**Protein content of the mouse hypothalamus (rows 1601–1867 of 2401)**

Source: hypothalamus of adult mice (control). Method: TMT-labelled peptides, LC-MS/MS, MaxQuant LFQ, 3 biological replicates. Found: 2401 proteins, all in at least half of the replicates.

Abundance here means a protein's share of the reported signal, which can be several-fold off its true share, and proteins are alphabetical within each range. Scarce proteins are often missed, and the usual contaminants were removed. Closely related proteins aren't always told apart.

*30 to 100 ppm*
symbol,protein
Abhd12,Lysophosphatidylserine lipase ABHD12
Acadm,"Medium-chain specific acyl-CoA dehydrogenase, mitochondrial"
Acsf2,"Medium-chain acyl-CoA ligase ACSF2, mitochondrial"
Acsl1,Long-chain-fatty-acid--CoA ligase 1
Acsl3,Fatty acid CoA ligase Acsl3
Acss1,"Acetyl-coenzyme A synthetase 2-like, mitochondrial"
Adsl,Adenylosuccinate lyase
Agap3,"Arf-GAP with GTPase, ANK repeat and PH domain-containing protein 3"
Agfg1,Arf-GAP domain and FG repeat-containing protein 1
Agpat3,1-acyl-sn-glycerol-3-phosphate acyltransferase gamma
Ak2,"Adenylate kinase 2, mitochondrial"
Akap5,A-kinase anchor protein 5
Amer2,APC membrane recruitment protein 2
Ampd2,AMP deaminase 2
Anks1b,Ankyrin repeat and sterile alpha motif domain-containing protein 1B
Apex1,DNA repair nuclease/redox regulator APEX1
Apmap,Adipocyte plasma membrane-associated protein
Apoa4,Apolipoprotein A-IV
Araf,Serine/threonine-protein kinase A-Raf
Arfgef3,Brefeldin A-inhibited guanine nucleotide-exchange protein 3
Arhgap35,Rho GTPase-activating protein 35
Arhgef7,Rho guanine nucleotide exchange factor 7
Atad3a,ATPase family AAA domain-containing protein 3A
Atg3,Ubiquitin-like-conjugating enzyme ATG3
Atl2,Atlastin-2
Bcs1l,Mitochondrial chaperone BCS1
Bles03,UPF0696 protein C11orf68 homolog
Blvra,Biliverdin reductase A
Cadps2,Calcium-dependent secretion activator 2
Camk1,Calcium/calmodulin-dependent protein kinase type 1
Cbx5,Chromobox protein homolog 5
Ccar2,Cell cycle and apoptosis regulator protein 2
Cd38,ADP-ribosyl cyclase/cyclic ADP-ribose hydrolase 1
Cdk18,Cyclin-dependent kinase 18
Cetn2,Centrin-2
Chchd2,Coiled-coil-helix-coiled-coil-helix domain-containing protein 2
Chchd4,Mitochondrial intermembrane space import and assembly protein 40
Chl1,Neural cell adhesion molecule L1-like protein
Chmp6,Charged multivesicular body protein 6
Chp1,Calcineurin B homologous protein 1
Cit,Citron Rho-interacting kinase
Clip2,CAP-Gly domain-containing linker protein 2
Clybl,"Citramalyl-CoA lyase, mitochondrial"
Cmpk2,"UMP-CMP kinase 2, mitochondrial"
Cnpy2,Protein canopy homolog 2
Cntn2,Contactin-2
Coasy,Bifunctional coenzyme A synthase
Copb1,Coatomer subunit beta
Coq9,"Ubiquinone biosynthesis protein COQ9, mitochondrial"
Coro7,Coronin-7
Cp,Ceruloplasmin
Crat,Carnitine O-acetyltransferase
Crkl,Crk-like protein
Csde1,Cold shock domain-containing protein E1
Cul1,Cullin-1
Cyb5r1,NADH-cytochrome b5 reductase 1
Cyfip1,Cytoplasmic FMR1-interacting protein 1
Cygb,Cytoglobin
Cyria,CYFIP-related Rac1 interactor A
Dcaf7,DDB1- and CUL4-associated factor 7
Dctn5,Dynactin subunit 5
Ddx17,Probable ATP-dependent RNA helicase DDX17
Denr,Density-regulated protein
Dhrs1,Dehydrogenase/reductase SDR family member 1
Dhx15,ATP-dependent RNA helicase DHX15
Diras1,GTP-binding protein Di-Ras1
Dnaja3,"DnaJ homolog subfamily A member 3, mitochondrial"
Dnajb1,DnaJ homolog subfamily B member 1
Dnajb2,DnaJ homolog subfamily B member 2
Eci2,Enoyl-CoA delta isomerase 2
Eif2s1,Eukaryotic translation initiation factor 2 subunit 1
Eif3a,Eukaryotic translation initiation factor 3 subunit A
Eif3b,Eukaryotic translation initiation factor 3 subunit B
Eif3f,Eukaryotic translation initiation factor 3 subunit F
Eif3h,Eukaryotic translation initiation factor 3 subunit H
Eif3i,Eukaryotic translation initiation factor 3 subunit I
Eif3l,Eukaryotic translation initiation factor 3 subunit L
Elavl1,ELAV-like protein 1
Emc1,ER membrane protein complex subunit 1
Enpp6,Glycerophosphocholine cholinephosphodiesterase ENPP6
Erc2,ERC protein 2
Eri3,ERI1 exoribonuclease 3
Etf1,Eukaryotic peptide chain release factor subunit 1
Exog,"Nuclease EXOG, mitochondrial"
Faf2,FAS-associated factor 2
Fam136a,Protein FAM136A
Fam169a,Soluble lamin-associated protein of 75 kDa
Fam171a2,Protein FAM171A2
Fam98b,Protein FAM98B
Farsb,Phenylalanine--tRNA ligase beta subunit
Fermt2,Fermitin family homolog 2
Fn3krp,Ketosamine-3-kinase
Fsd1,Fibronectin type III and SPRY domain-containing protein 1
Fth1,Ferritin heavy chain
Fyn,Tyrosine-protein kinase Fyn
G6pdx,Glucose-6-phosphate 1-dehydrogenase X
Gabrg2,Gamma-aminobutyric acid receptor subunit gamma-2
Gamt,Guanidinoacetate N-methyltransferase
Gas7,Growth arrest-specific protein 7
Gclc,Glutamate--cysteine ligase catalytic subunit
Ggct,Gamma-glutamylcyclotransferase
Glg1,Golgi apparatus protein 1
Gnai3,Guanine nucleotide-binding protein G(i) subunit alpha-3
Gnb4,Guanine nucleotide-binding protein subunit beta-4
Gnpda2,Glucosamine-6-phosphate deaminase 2
Gpc1,Glypican-1
Gprc5b,G-protein coupled receptor family C group 5 member B
Gpsm1,G-protein-signaling modulator 1
Grin1,"Glutamate receptor ionotropic, NMDA 1"
Grn,Progranulin
Gstk1,Glutathione S-transferase kappa 1
Hddc2,5'-deoxynucleotidase HDDC2
Hdlbp,Vigilin
Hebp1,Heme-binding protein 1
Hint3,Adenosine 5'-monophosphoramidase HINT3
Hnrnpf,Heterogeneous nuclear ribonucleoprotein F
Hnrnpll,Heterogeneous nuclear ribonucleoprotein L-like
Hpx,Hemopexin
Hsd17b12,Very-long-chain 3-oxoacyl-CoA reductase
Hsd17b4,Peroxisomal multifunctional enzyme type 2
Hspa1a/Hspa1b,Heat shock 70 kDa protein 1A
Hspa2,Heat shock-related 70 kDa protein 2
Htra2,"Serine protease HTRA2, mitochondrial"
Htt,Huntingtin
Hycc2,Hyccin 2
Iars1,"Isoleucine--tRNA ligase, cytoplasmic"
Ipo5,Importin-5
Iscu,Iron-sulfur cluster assembly enzyme ISCU
Isoc1,Isochorismatase domain-containing protein 1
Jam3,Junctional adhesion molecule C
Kcna6,Potassium voltage-gated channel subfamily A member 6
Kctd12,BTB/POZ domain-containing protein KCTD12
Kif5b,Kinesin-1 heavy chain
Lamp1,Lysosome-associated membrane glycoprotein 1
Lamtor3,Ragulator complex protein LAMTOR3
Lgmn,Legumain
Llgl1,Lethal(2) giant larvae protein homolog 1
Lrp1,Prolow-density lipoprotein receptor-related protein 1
Lrpap1,Alpha-2-macroglobulin receptor-associated protein
Lrrc57,Leucine-rich repeat-containing protein 57
Lrrc59,Leucine-rich repeat-containing protein 59
M6pr,Cation-dependent mannose-6-phosphate receptor
Mark1,Serine/threonine-protein kinase MARK1
Mat2b,Methionine adenosyltransferase 2 subunit beta
Mccc1,"Methylcrotonoyl-CoA carboxylase subunit alpha, mitochondrial"
Mesd,LRP chaperone MESD
Micu3,"Calcium uptake protein 3, mitochondrial"
Mob4,MOB-like protein phocein
Mpp2,MAGUK p55 subfamily member 2
Mpst,3-mercaptopyruvate sulfurtransferase
Mrpl12,Large ribosomal subunit protein bL12m
Mtdh,Protein LYRIC
Myo18a,Unconventional myosin-XVIIIa
Nampt,Nicotinamide phosphoribosyltransferase
Nans,N-acetylneuraminate-9-phosphate synthase
Ncan,Neurocan core protein
Nckipsd,NCK-interacting protein with SH3 domain
Ndel1,Nuclear distribution protein nudE-like 1
Ndufaf2,NADH dehydrogenase [ubiquinone] 1 alpha subcomplex assembly factor 2
Necab2,N-terminal EF-hand calcium-binding protein 2
Nit2,Omega-amidase NIT2
Nmt1,Glycylpeptide N-tetradecanoyltransferase 1
Nol3,Nucleolar protein 3
Nptx1,Neuronal pentraxin-1
Nrxn2,Neurexin-2
Nudt2,Bis(5'-nucleosyl)-tetraphosphatase [asymmetrical]
Numbl,Numb-like protein
Ocrl,Inositol polyphosphate 5-phosphatase OCRL
Oxt,Oxytocin-neurophysin 1
Pakap,PALM2-AKAP2 fusion protein
Pccb,"Propionyl-CoA carboxylase beta chain, mitochondrial"
Pck2,"Phosphoenolpyruvate carboxykinase [GTP], mitochondrial"
Pcyox1,Prenylcysteine oxidase 1
Pde10a,"cAMP and cAMP-inhibited cGMP 3',5'-cyclic phosphodiesterase 10A"
Pde6d,"Retinal rod rhodopsin-sensitive cGMP 3',5'-cyclic phosphodiesterase subunit delta"
Pdpk1,3-phosphoinositide-dependent protein kinase 1
Pef1,Peflin
Pex5l,PEX5-related protein
Pfas,Phosphoribosylformylglycinamidine synthase
Pfdn1,Prefoldin subunit 1
Pgap1,GPI inositol-deacylase
Pi4ka,Phosphatidylinositol 4-kinase alpha
Pip4k2a,Phosphatidylinositol 5-phosphate 4-kinase type-2 alpha
Pitpnm1,Membrane-associated phosphatidylinositol transfer protein 1
Pld3,5'-3' exonuclease PLD3
Pmch,Pro-MCH
Pmm1,Phosphomannomutase 1
Pomgnt2,"Protein O-linked-mannose beta-1,4-N-acetylglucosaminyltransferase 2"
Ppm1f,Protein phosphatase 1F
Ppm1g,Protein phosphatase 1G
Ppp1r11,E3 ubiquitin-protein ligase PPP1R11
Prkca,Protein kinase C alpha type
Prxl2b,Prostamide/prostaglandin F synthase
Psmd14,26S proteasome non-ATPase regulatory subunit 14
Ptbp2,Polypyrimidine tract-binding protein 2
Ptges2,Prostaglandin E synthase 2
Ptprs,Receptor-type tyrosine-protein phosphatase S
Pycr2,Pyrroline-5-carboxylate reductase 2
Pycr3,Pyrroline-5-carboxylate reductase 3
Pzp,Pregnancy zone protein
Rab3gap2,Rab3 GTPase-activating protein non-catalytic subunit
Rab4b,Ras-related protein Rab-4B
Rabggta,Geranylgeranyl transferase type-2 subunit alpha
Rapgef2,Rap guanine nucleotide exchange factor 2
Rasgrf1,Ras-specific guanine nucleotide-releasing factor 1
Reep2,Receptor expression-enhancing protein 2
Rnf14,E3 ubiquitin-protein ligase RNF14
Rras2,Ras-related protein R-Ras2
RTRAF,"RNA transcription, translation and transport factor protein"
Ruvbl1,RuvB-like 1
Safb,Scaffold attachment factor B1
Scg3,Secretogranin-3
Scrn3,Secernin-3
Sdr39u1,Epimerase family protein SDR39U1
Sec31a,Protein transport protein Sec31A
Serpinb1a,Leukocyte elastase inhibitor A
Sf3b1,Splicing factor 3B subunit 1
Sgsm1,Small G protein signaling modulator 1
Sh3gl3,Endophilin-A3
Sik3,Serine/threonine-protein kinase SIK3
Slc16a1,Monocarboxylate transporter 1
Slc24a2,Sodium/potassium/calcium exchanger 2
Slc25a46,Mitochondrial outer membrane protein SLC25A46
Slc38a3,Sodium-coupled neutral amino acid transporter 3
Slc7a14,Solute carrier family 7 member 14
Slc9a1,Sodium/hydrogen exchanger 1
Smap2,Stromal membrane-associated protein 2
Sms,Spermine synthase
Snrpb/Snrpn,Small nuclear ribonucleoprotein-associated protein B
Snx2,Sorting nexin-2
Snx4,Sorting nexin-4
Snx5,Sorting nexin-5
Sorbs1,Sorbin and SH3 domain-containing protein 1
Sord,Sorbitol dehydrogenase
Srgap3,SLIT-ROBO Rho GTPase-activating protein 3
Stk32c,Serine/threonine-protein kinase 32C
Stoml2,"Stomatin-like protein 2, mitochondrial"
Strn,Striatin
Strn3,Striatin-3
Stx16,Syntaxin-16
Stxbp6,Syntaxin-binding protein 6
Sv2c,Synaptic vesicle glycoprotein 2C
Synpr,Synaptoporin
Syt7,Synaptotagmin-7
Tfam,"Transcription factor A, mitochondrial"
Tiprl,TIP41-like protein
Tmem11,"Transmembrane protein 11, mitochondrial"
Tmsb4x,Thymosin beta-4
Tmx1,Thioredoxin-related transmembrane protein 1
Tomm40l,Mitochondrial import receptor subunit TOM40B
Tpp1,Tripeptidyl-peptidase 1
Tpp2,Tripeptidyl-peptidase 2
Trappc3,Trafficking protein particle complex subunit 3
Tsc22d1,TSC22 domain family protein 1
Ttc7b,Tetratricopeptide repeat protein 7B
U2af2,Splicing factor U2AF 65 kDa subunit
Ube3a,Ubiquitin-protein ligase E3A
Ubfd1,Ubiquitin domain-containing protein UBFD1
Uggt1,UDP-glucose:glycoprotein glucosyltransferase 1
Usp7,Ubiquitin carboxyl-terminal hydrolase 7
Vps26a,Vacuolar protein sorting-associated protein 26A
Vps45,Vacuolar protein sorting-associated protein 45
Wbp2,WW domain-binding protein 2
Wdr54,WD repeat-containing protein 54
Wipi2,WD repeat domain phosphoinositide-interacting protein 2
Xpnpep1,Xaa-Pro aminopeptidase 1
Zc2hc1a,Zinc finger C2HC domain-containing protein 1A